Homo sapiens Serine/threonine-protein kinase B-raf (BRAF) [P15056]

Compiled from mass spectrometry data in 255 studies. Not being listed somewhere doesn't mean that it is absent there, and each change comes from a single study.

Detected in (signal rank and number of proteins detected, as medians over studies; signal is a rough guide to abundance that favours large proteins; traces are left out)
• 2-cell embryo: #820 of 6100 (1 study)
• germinal vesicle oocytes: #830 of 6000 (1 study)
• entorhinal cortex: #940 of 4800 (1 study)
• prefrontal cortex: #1300 of 8500 (1 study)
• blastocyst: #1200 of 5800 (1 study)
• vertebra bone marrow: #1300 of 5400 (1 study)
• iPSC-derived retinal pigment epithelium: #1600 of 7600 (1 study)
• THP-1 macrophages (Homo sapiens with Vaccinia virus): #1600 of 7200 (1 study)
• sputum: #970 of 2600 (1 study)
• temporal cortex: #1400 of 4800 (2 studies, 1200 to 1600)
• substantia nigra: #1600 of 5000 (2 studies, 1300 to 1900)
• femoral artery: #1300 of 3600 (1 study)
• white matter: #1600 of 5200 (2 studies, 870 to 2400)
• CA1 region of hippocampus: #1700 of 5300 (1 study)
• HMy2.C1R cells: #2100 of 7700 (1 study)
• perirhinal cortex: #1700 of 4900 (1 study)
• iPSC-derived cortical neurons: #1700 of 4600 (1 study)
• premotor cortex: #1500 of 3700 (1 study)
• LNCaP AI cells: #2200 of 6700 (1 study)
• parietal cortex: #1600 of 3700 (1 study)
• MAST109 cells: #2500 of 8700 (1 study)
• diffuse intrinsic pontine glioma cells: #1700 of 3800 (1 study)
• KCNR cells: #2600 of 8700 (1 study)
• middle temporal gyrus: #1600 of 3200 (1 study)
• sensorimotor cortex: #1600 of 3200 (1 study)
• Mast97 cells: #2700 of 8700 (1 study)
• H460 cells: #2400 of 6500 (1 study)
• hippocampus: #2000 of 4200 (3 studies, 1800 to 2000)
• cerebral cortex: #2300 of 5500 (4 studies, 1200 to 3600)
• sperm: #2200 of 5000 (3 studies, 1900 to 2700)
• pelvis bone marrow: #2400 of 5500 (1 study)
• 1321N1 cells: #3600 of 11000 (1 study)
• induced neurons: #3100 of 7600 (3 studies, 2400 to 4600)
• temporal lobe: #2200 of 3800 (1 study)
• hepatocytes: #2300 of 4100 (2 studies, 1100 to 3500)
• Purkinje cells: #2100 of 3400 (1 study)
• dentate gyrus: #2500 of 4900 (1 study)
• SEM cells: #3300 of 8100 (1 study)
• stem cell-derived cerebral organoids: #2700 of 5600 (1 study)
• iPSC-derived neurons: #3200 of 7600 (2 studies, 1800 to 4600)
• hepatocyte spheroids: #2000 of 3100 (1 study)
• motor cortex: #2100 of 3000 (1 study)
• neutrophils: #2700 of 5000 (1 study)
• K029A cells: #3100 of 6600 (1 study)
• HFFF-TERT fibroblasts: #3200 of 6900 (2 studies, 2700 to 3700)
• HFFF-TERT fibroblasts (Homo sapiens with Vaccinia virus): #3200 of 6900 (2 studies, 2700 to 3700)
• BT-549 cells: #3200 of 7000 (3 studies, 2000 to 4500)
• occipital cortex: #2400 of 3800 (1 study)
• NCI-H660 cells: #3800 of 9500 (1 study)
• Ramos cells: #3200 of 6600 (3 studies, 2900 to 4700)
• patient-derived tumoroids: #3200 of 6600 (1 study)
• kidney tubules: #2800 of 5000 (1 study)
• U2OS cells: #3400 of 7000 (4 studies, 3000 to 5100)
• frontal cortex: #2500 of 3700 (3 studies, 1700 to 3300)
• RKO cells: #3200 of 5900 (3 studies, 2800 to 4500)
• monocyte-derived mature dendritic cells: #2600 of 3800 (1 study)
• liver: #3200 of 6100 (3 studies, 700 to 5400)
• colon mucosa: #2900 of 4900 (1 study)
• melanoma cells: #3600 of 7400 (1 study)
• BE(2)-C cells: #3700 of 7400 (1 study)
• cerebral organoids: #3700 of 7500 (3 studies, 3100 to 3900)
• PC-3 cells: #4100 of 9000 (1 study)
• prostate cancer cells: #4200 of 9600 (1 study)
• brain: #2900 of 4500 (2 studies, 2300 to 3500)
• HFFF-TERT fibroblasts (Homo sapiens with Human betaherpesvirus 5): #3800 of 7800 (1 study)
• midbrain organoids: #3500 of 6300 (1 study)
• blood neutrophils: #2900 of 4300 (3 studies, 1800 to 3300)
• HFFF-TERT fibroblasts (Homo sapiens with human cytomegalovirus): #3800 of 7300 (1 study)
• H441 cells: #3900 of 7700 (2 studies, 3700 to 4100)
• lymphoma cell lines: #4300 of 9100 (1 study)
• K562 cells: #3800 of 7000 (10 studies, middle half 2400 to 4300)
• MEG-01 cells: #3800 of 7300 (2 studies, 3700 to 4000)
• MM.1S cells: #3900 of 7600 (2 studies, 3900 to 4000)
• GP2d cells: #3700 of 6700 (1 study)
• breast: #3500 of 5900 (1 study)
• fibroblasts: #3900 of 7300 (1 study)
• AML cells: #3700 of 6600 (1 study)
• SH-SY5Y cells: #4300 of 8700 (7 studies, 2600 to 5400)
• WM239A cells: #3900 of 7200 (1 study)
• medulloblastoma: #4200 of 8200 (1 study)
• fibroblasts (Homo sapiens with Murine respirovirus): #4000 of 7300 (1 study)
• BT-474 cells: #4200 of 8000 (2 studies, 3700 to 4700)
• OPM-2 cells: #4200 of 8100 (1 study)
• medulloblastoma tumor: #4300 of 8300 (1 study)
• cortical organoids: #3500 of 5500 (2 studies, 3200 to 3800)
• SK-MEL-28 cells: #5000 of 11000 (1 study)
• pancreatic islets: #3500 of 5200 (2 studies, 2500 to 4500)
• RC-K8 cells: #4300 of 7800 (1 study)
• liver spheroids: #3700 of 5900 (1 study)
• SUM159PT cells: #3900 of 6400 (1 study)
• MOLT-4 cells: #3800 of 6100 (1 study)
• Huh7 cells: #4700 of 9000 (4 studies, 3800 to 5000)
• NCI-H929 cells: #4500 of 8500 (1 study)
• COR-L24 cells: #4500 of 8500 (1 study)
• iPSC-derived dopaminergic neurons: #4600 of 8800 (1 study)
• SK-N-BE(2) cells: #4300 of 7600 (1 study)
• head and neck squamous cell carcinoma tumor: #4800 of 9200 (1 study)
• LNCaP cells: #4000 of 6400 (4 studies, 3500 to 4300)
• skin fibroblasts: #4300 of 7300 (2 studies, 3500 to 5200)
• pleura: #3800 of 5500 (1 study)
• OCI-Ly1 cells: #4600 of 7900 (1 study)
• Jurkat cells: #4400 of 7500 (9 studies, middle half 4300 to 4700)
• T47D cells: #3900 of 5800 (2 studies, 3200 to 4600)
• OVCAR-8 cells: #4100 of 6300 (2 studies, 4000 to 4200)
• OCI-AML3 cells: #4000 of 6000 (1 study)
• iPSC-derived cardiomyocytes: #4900 of 8800 (2 studies, 3400 to 6300)
• iPSC-derived neuronal cells: #4500 of 7600 (1 study)
• urothelial cells (Homo sapiens with BK polyomavirus): #4500 of 7500 (1 study)
• urothelial cells: #4500 of 7500 (1 study)
• iPSC-derived neural cells: #4800 of 8300 (1 study)
• placenta barrier model: #4400 of 7000 (1 study)
• neural stem cells: #4800 of 8400 (2 studies, 3900 to 5800)
• RS4;11 cells: #4000 of 5800 (1 study)
• mesangial cells: #4400 of 6800 (1 study)
• MCF7 cells: #4500 of 7300 (4 studies, 560 to 5400)
• HEK293 Flp-In cells: #4900 of 8400 (1 study)
• mammary xenograft tumor (Homo sapiens with Mus musculus): #4800 of 8100 (1 study)
• LP-1 cells: #4800 of 8100 (1 study)
• HEK293 cells: #5000 of 8900 (7 studies, 3400 to 5500)
• renal proximal tubular epithelial cells: #4600 of 7500 (1 study)
• DLD-1 cells: #5100 of 8900 (3 studies, 4100 to 5400)
• embryoid bodies: #4600 of 7200 (1 study)
• iPSC-derived midbrain dopaminergic neurons: #4400 of 6800 (2 studies, 4200 to 4600)
• HT-1080 cells: #4400 of 6500 (2 studies, 2600 to 6100)
• HEK293T cells: #5000 of 8500 (7 studies, 3400 to 5800)
• JJN-3 cells: #5000 of 8400 (1 study)
• ovarian tumor: #5100 of 8900 (1 study)
• renal proximal tubular epithelial cells (Homo sapiens with BK polyomavirus): #4700 of 7500 (1 study)
• SW620 cells: #4800 of 7900 (1 study)
• Huh7 cells (Homo sapiens with MERS coronavirus): #4500 of 6900 (1 study)
• induced pluripotent stem cells: #4800 of 7800 (7 studies, 3600 to 5500)
• HaCaT cells (Homo sapiens with Human alphaherpesvirus 1): #4400 of 6600 (1 study)
• GSC456 glioblastoma stem cells: #4500 of 7000 (1 study)
• A2780 cells: #4700 of 7300 (1 study)
• fibroblasts (Homo sapiens with human cytomegalovirus): #4500 of 6600 (1 study)
• NCI-H1568 cells: #4700 of 7200 (1 study)
• Merkel cell carcinoma xenograft tumor (Homo sapiens with Mus musculus): #5800 of 11000 (1 study)
• thoracic aorta: #4600 of 6800 (1 study)
• NCI-H1975 cells: #5000 of 7900 (1 study)
• bone marrow mesenchymal stem cells: #4700 of 7100 (1 study)
• HCT116 cells: #5300 of 8800 (4 studies, 4100 to 6000)
• HepG2 cells: #5000 of 7900 (2 studies, 3500 to 6500)
• cultured cancer cells: #5200 of 8300 (1 study)
• osteosarcoma cells: #4800 of 7100 (1 study)
• HUVEC: #5400 of 8900 (2 studies, 5200 to 5500)
• giant cell tumor of bone cells: #4800 of 7000 (1 study)
• iPSC-derived cardiac cells: #4700 of 6800 (1 study)
• LS180 cells: #5900 of 11000 (1 study)
• exocrine pancreas: #4700 of 6700 (1 study)
• mesenchymal stem cells: #4700 of 6800 (1 study)
• NALM-6 cells: #5200 of 8100 (1 study)
• HT-29 cells: #5600 of 9400 (2 studies, 5400 to 5800)
• A549 cells: #5000 of 7500 (3 studies, 3700 to 6300)
• lentoid bodies: #5400 of 8700 (1 study)
• KBM-7 cells: #5000 of 7500 (1 study)
• MDA-MB-231 cells: #4900 of 7000 (5 studies, 3300 to 6300)
• osteoblasts: #4900 of 7100 (1 study)
• Ewing sarcoma cells: #5000 of 7300 (1 study)
• U937 cells: #5100 of 7300 (1 study)
• HAP1 cells: #5300 of 7900 (2 studies, 4900 to 5600)
• BT-20 cells: #5400 of 8100 (1 study)
• MEL202 R625G-DEG cells: #5300 of 7900 (1 study)
• MIA PaCa-2 cells: #5600 of 8600 (1 study)
• kidney tubular epithelial cells: #5700 of 9200 (1 study)
• MDA-MB-468 cells: #6200 of 11000 (1 study)
• endothelial colony forming cells: #5500 of 8300 (1 study)
• SK-MEL-2 cells: #5400 of 8000 (1 study)
• cardiac endothelial cells: #5500 of 8400 (1 study)
• SW480 cells: #5600 of 8500 (2 studies, 5000 to 6200)
• aortic endothelial cells: #5600 of 8600 (1 study)
• TT cells: #5500 of 8100 (1 study)
• A431 cells: #5500 of 7900 (1 study)
• SW1463 cells: #5700 of 8600 (1 study)
• lung endothelial cells: #5800 of 8500 (1 study)
• liver endothelial cells: #5800 of 8400 (1 study)
• T-REx-293 cells: #6000 of 8900 (1 study)
• A375 cells: #5900 of 8600 (2 studies, 5600 to 6200)
• brain endothelial cells: #5900 of 8500 (1 study)
• PANC-1 cells: #6000 of 8600 (1 study)
• SNU-C5 cells (Homo sapiens with Escherichia coli): #6300 of 9100 (1 study)
• colorectal tumor: #6700 of 10000 (1 study)

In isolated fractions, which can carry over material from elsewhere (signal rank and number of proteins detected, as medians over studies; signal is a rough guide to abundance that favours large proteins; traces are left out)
• angular gyrus, sarkosyl-insoluble fraction: #790 of 7500 (1 study)
• cerebral cortex, synaptoneurosomes: #1000 of 5400 (1 study)

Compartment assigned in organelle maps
• cytosol: Flp-In 293 cells, HEK293 cells, SGBS adipocytes, SGBS preadipocytes

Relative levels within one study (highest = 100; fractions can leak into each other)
• HCC1569 cells 100, HCC70 cells 83, SK-BR-3 cells 82, MCF7 cells 72, down to LCC2 cells 56
• COR-L24 cells 100, TT cells 40, SU.86.86 cells 3
• fractions of neural stem cells: cytosol 100, whole 77, nucleus 24

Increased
• SARS-CoV-2 infection (24 h) vs mock, in human Calu-3 cells: 1.5× (n=3)
• colon tumour vs non-tumour mucosa, in extracellular vesicles isolated from the interstitium of human colon tissue: 2.4× (n=10)
• 14 days of differentiation (PBS) vs undifferentiated, in human neural stem cells differentiated in culture for 14 days vs human neural stem cells in culture: 1.9× (n=3)
• indisulam (24 h) vs DMSO, in human HCT116 cells: 1.6× (n=6)
• Ngn2-induced neurons (18 days) vs hiPSCs, in human hiPSC-derived Ngn2-induced neurons vs human hiPSCs: 2.6× (n=2)
• day 12 vs day 0 of neuronal differentiation, in H9 human embryonic stem cells differentiating into induced neurons by NGN2 induction: 1.3× (n=2)
• day 7 of neuronal induction vs undifferentiated iPSCs, in human iPSC-derived cells carrying doxycycline-inducible NGN2, cultured feeder-free: 2.3× (n=3)
• day 14 of neuronal induction vs undifferentiated iPSCs, in human iPSC-derived cells carrying doxycycline-inducible NGN2, cultured feeder-free: 2.3× (n=3)
• iPSC 201B7 vs parental dermal fibroblasts, in human induced pluripotent stem cells 201B7 vs human dermal fibroblasts HDF1388 in culture: 2× (n=3)
• day 7 of neuronal differentiation vs undifferentiated iPSCs, in human KOLF2.1J iPSCs differentiated into neurons in culture: 1.8× (n=5)
• day 10 of neuronal differentiation vs undifferentiated iPSCs, in human KOLF2.1J iPSCs differentiated into neurons in culture: 2.6× (n=5)
• day 14 of neuronal differentiation vs undifferentiated iPSCs, in human KOLF2.1J iPSCs differentiated into neurons in culture: 3.8× (n=5)
• day 21 of neuronal differentiation vs undifferentiated iPSCs, in human KOLF2.1J iPSCs differentiated into neurons in culture: 3× (n=5)
• day 28 of neuronal differentiation vs undifferentiated iPSCs, in human KOLF2.1J iPSCs differentiated into neurons in culture: 3.3× (n=5)
• 10 nM R1881 vs ethanol vehicle, in human LNCaP cells grown in charcoal-stripped serum medium: 1.5× (n=3)
• day 15 of differentiation vs day 0, wild type, in human LUHMES cells differentiated towards neurons in culture: 2.3× (n=3)
• long-term estrogen-deprived (LTED) vs parental, both serum-starved and unstimulated, in human MCF7 breast cancer cells: 2.8× (n=3)
• long-term estrogen-deprived (LTED) cells in their own estrogen-free medium vs parental cells in normal medium, in human MCF7 breast cancer cells: 1.5× (n=3)
• FT671 vs DMSO, undifferentiated, in human SH-SY5Y neuroblastoma cells: 1.7× (n=3)
• 2% DMSO vs N2B27 medium without DMSO, in human naive pluripotent stem cells differentiated in 2D culture toward trophectoderm: 1.6×
• temozolomide for 10 days vs untreated, in human U251 glioblastoma cells under continuous temozolomide treatment: 1.7× (n=5)
• temozolomide for 13 days vs untreated, in human U251 glioblastoma cells under continuous temozolomide treatment: 1.5× (n=5)
• reconditioning with whole blood vs decellularized, in tissue-engineered human veins: 1.6× (n=15)

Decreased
• EBV infection (4 days) vs uninfected, in primary B cells isolated from human peripheral blood and cultured: 1.9× (n=3)
• EBV infection (7 days) vs uninfected, in primary B cells isolated from human peripheral blood and cultured: 2.1× (n=3)
• EBV infection (14 days) vs uninfected, in primary B cells isolated from human peripheral blood and cultured: 1.9× (n=3)
• c9+FTLD-TDP vs healthy control, in brain tissue from human donors: 3.3× (n=10)
• neoplastic parenchyma vs histologically healthy acinar parenchyma, in microdissected parenchymal regions of pancreas from pancreatic ductal adenocarcinoma patients: 2.2× (n=9)
• 10 µM DUBTAC A1 (48 h) vs DMSO, in human Huh7 cells: 2.1× (n=3)
• day 7 of differentiation vs day 0 iPSCs, in human Ff-I01 iPSCs differentiated into hepatocyte-like cells in 2D culture: 1.9× (n=3)
• day 9 of differentiation vs day 0 iPSCs, in human Ff-I01 iPSCs differentiated into hepatocyte-like cells in 2D culture: 1.8× (n=3)
• day 11 of differentiation vs day 0 iPSCs, in human Ff-I01 iPSCs differentiated into hepatocyte-like cells in 2D culture: 1.7× (n=3)
• day 13 of differentiation vs day 0 iPSCs, in human Ff-I01 iPSCs differentiated into hepatocyte-like cells in 2D culture: 1.5× (n=3)
• A-83-01 vs no inhibitor, both with TGFb, in human LX2 hepatic stellate cells: 1.9× (n=3)
• PRLX-93936 (500 nM, 10 h) vs DMSO, in human PANC-1 pancreatic cancer cells: 1.7× (n=3)
• 5 uM brequinar (7 days) vs DMSO, in human PaTu-8902 pancreatic cancer cells: 1.3× (n=3)
• ELX/TEZ/IVA treatment vs baseline before treatment, in sputum of people with cystic fibrosis: 1.7× (n=23)
• prostratin vs untreated, in human U1 promonocytic cells latently infected with HIV-1: 1.5× (n=3)

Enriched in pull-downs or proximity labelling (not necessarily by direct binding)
• wild-type KRAS PhastID pull-down vs no-bait control, in PhastID proximity-labeling streptavidin pull-downs from human A549 cells: 13× (n=3)
• KRAS G12C PhastID pull-down vs no-bait control, in PhastID proximity-labeling streptavidin pull-downs from human A549 cells: 23× (n=3)
• KRAS G12D PhastID pull-down vs no-bait control, in PhastID proximity-labeling streptavidin pull-downs from human A549 cells: 30× (n=3)
• KRAS G12V PhastID pull-down vs no-bait control, in PhastID proximity-labeling streptavidin pull-downs from human A549 cells: 27× (n=3)
• MEK1-TurboID vs GFP-TurboID control, both with doxycycline and biotin, in streptavidin pull-downs from human HEK293 T-REx cells with doxycycline-inducible V5-TurboID fusions: 29× (n=3)
• BirA*-KRasG12V pull-down vs BirA* alone, cells on plastic dishes, in streptavidin pull-downs from a human pancreatic cell line (KP4, Suit-2 or h6c7) expressing BirA* constructs: quantified only in KRas plastic (n=3)

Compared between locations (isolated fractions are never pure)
• nucleus vs cytosol, resting cells, in Homo sapiens CD4+ T cells: 3.7× lower (n=3)
• membrane/organelle fraction vs cytosol, resting cells, in Homo sapiens CD4+ T cells: 2.7× lower (n=3)
• nuclear fraction vs cytoplasmic fraction, in Homo sapiens HEK293F cells: quantified only in cytoplasm input (n=4)
• microsomes vs cell lysate, in human HEK293T cells expressing cleavable epitope-tagged SEC61b: 1.3× lower (n=3)
• hepatic stellate cells vs hepatocytes, in Homo sapiens: 13× lower (n=3)
• neurites vs somata, wild-type ZNF804A, in Homo sapiens iPSC-derived cortical neurons: 1.7× higher (n=5)
• 100,000 g pellet vs 10,000 g pellet, in extracellular vesicles from conditioned medium of human Jurkat cells: 2.1× higher (n=3)
• liver sinusoidal endothelial cells vs hepatocytes, in Homo sapiens: 18× lower (n=3)
• nucleus vs cytosol, in human neural stem cells: 4.2× lower (n=4)
• skull vs pelvis, in Homo sapiens: 1.6× higher (n=15)
• skull vs vertebra, in Homo sapiens: 1.9× higher (n=15)

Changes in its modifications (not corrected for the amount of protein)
• S147 phosphorylation (P15056): 10% serum (10 min) vs untreated, in human DLD-1 cells: 1.5× higher (n=4)
• S151 phosphorylation (P15056): 30 min anti-IgM stimulation vs unstimulated, both with DMSO solvent, in human BL-2 Burkitt lymphoma cells: 1.6× higher (n=2)
• S151 phosphorylation (P15056): bFGF (50 ng/ml, 5 min) vs PBS, both with DMSO pretreatment, in human D425 medulloblastoma cells: 2.5× higher (n=3)
• S151 phosphorylation (P15056): bFGF (50 ng/ml, 5 min) vs PBS, both with Prostetin pretreatment, in human D425 medulloblastoma cells: 3× higher (n=3)
• S151 phosphorylation (P15056): 10% serum (10 min) vs untreated, in human DLD-1 cells: 1.7× higher (n=4)
• S151 phosphorylation (P15056): MRTX1257 (24 h) vs DMSO, in human NCI-H358 lung cancer cells: 1.5× lower (n=4)
• S151 phosphorylation (P15056): monkeypox virus infection (24 h) vs mock, in human foreskin fibroblast HFF-1 cells: 1.8× higher (n=5)
• S151 phosphorylation (P15056): FGF4 (1 h) vs untreated, in human MCF-7 breast cancer cells: 1.9× higher (n=3)
• S151 phosphorylation (P15056): long-term estrogen-deprived (LTED) vs parental, both serum-starved and unstimulated, in human MCF7 breast cancer cells: 4.4× higher (n=3)
• S151 phosphorylation (P15056): MRTX1257 (24 h) vs DMSO, in human MIA PaCa-2 pancreatic cancer cells: 1.5× lower (n=4)
• S151 phosphorylation (P15056): LB-100 (4 µM, 12 h) vs untreated, in human SW-480 colorectal adenocarcinoma cells: 1.8× higher (n=4)
• S365 phosphorylation (P15056): CRP-XL (10 µg/ml, 5 min) vs resting, in washed blood platelets from healthy adult volunteers: 1.7× lower (n=5)
• S365 phosphorylation (P15056): osimertinib-resistant AZR4 vs sensitive parental, both treated with 50 nM osimertinib for 1 h, in human H1975 lung adenocarcinoma cells: 1.6× higher (n=3)
• S365 phosphorylation (P15056): Salmonella infection (30 min) vs uninfected, in human HCT116 cells: 1.6× higher (n=3)
• S365 phosphorylation (P15056): cisplatin for 24 h vs untreated, V5-CT45 cells, in human OVCAR5 ovarian cancer cells: 3.4× lower (n=4)
• S399 phosphorylation (P15056): 2 µM rosiglitazone vs solvent control, in differentiated human SGBS adipocytes at day 12: 7.1× higher (n=4)
• S429 phosphorylation (P15056): bFGF (50 ng/ml, 5 min) vs PBS, both with DMSO pretreatment, in human D425 medulloblastoma cells: 1.6× higher (n=3)
• S429 phosphorylation (P15056): bFGF (50 ng/ml, 5 min) vs PBS, both with Prostetin pretreatment, in human D425 medulloblastoma cells: 1.6× higher (n=3)
• S429 phosphorylation (P15056): okadaic acid vs untreated, in human retinal pigment epithelial cells: 1.4× lower (n=3)
• S429 phosphorylation (P15056): 4 days vs 0 min of differentiation, in human pluripotent stem cells differentiating into cerebral organoids: 1.4× higher (n=4)
• S429 phosphorylation (P15056): 8 days vs 0 min of differentiation, in human pluripotent stem cells differentiating into cerebral organoids: 1.9× higher (n=4)
• S429 and/or S432 phosphorylation (P15056): doxycycline-induced KRAS G12D vs vehicle, in human iPSC-derived alveolar epithelial type 2 cells carrying doxycycline-inducible KRAS G12D: 1.3× higher (n=4)
• S446 phosphorylation (P15056): lapatinib (24 h) vs DMSO, in human OE19 oesophageal adenocarcinoma cells: 4.4× lower (n=3)
• S729 phosphorylation (P15056): DYRK1B-SFB overexpression (doxycycline, 36 h) vs DYRK1B control line, in human RPE1 epithelial cells: 1.4× higher (n=2)
• S729 phosphorylation (P15056): 2 µM rosiglitazone vs solvent control, in differentiated human SGBS adipocytes at day 12: 2.7× higher (n=4)
• S729 phosphorylation (P15056): differentiated adipocytes (solvent) vs preadipocytes, in differentiated human SGBS adipocytes at day 12 vs human SGBS preadipocytes: 2.2× lower (n=4)
• S750 phosphorylation (P15056): 10% serum (10 min) vs untreated, in human cardiac myocytes (HCM) in culture: 4.9× lower (n=4)
• S750 phosphorylation (P15056): 10% serum (10 min) vs untreated, in human ML-1 cells: 3.4× lower (n=4)
• S750 phosphorylation (P15056): USP7 inhibitor (4 h) vs untreated, in human retinal pigment epithelial cells: 1.6× lower (n=2)
• T401 phosphorylation (P15056): kinase-dead DYRK1A(K188R)-SFB vs wild-type DYRK1A-SFB overexpression, in human RPE-1 retinal pigment epithelial cells: 1.3× higher (n=4)
• T753 phosphorylation (P15056): 10% serum (10 min) vs untreated, in human BT-474 cells: 5× higher (n=4)
• T753 phosphorylation (P15056): 10% serum (10 min) vs untreated, in human cardiac myocytes (HCM) in culture: 25× higher (n=4)
• T753 phosphorylation (P15056): 10% serum (10 min) vs untreated, in human DLD-1 cells: 98× higher (n=4)
• T753 phosphorylation (P15056): 10% serum (10 min) vs untreated, in human HaCaT cells: 49× higher (n=4)
• T753 phosphorylation (P15056): 10% serum (10 min) vs untreated, in human HepG2 cells: 43× higher (n=4)
• T753 phosphorylation (P15056): 10% serum (10 min) vs untreated, in human MIA PaCa-2 cells: 3× higher (n=4)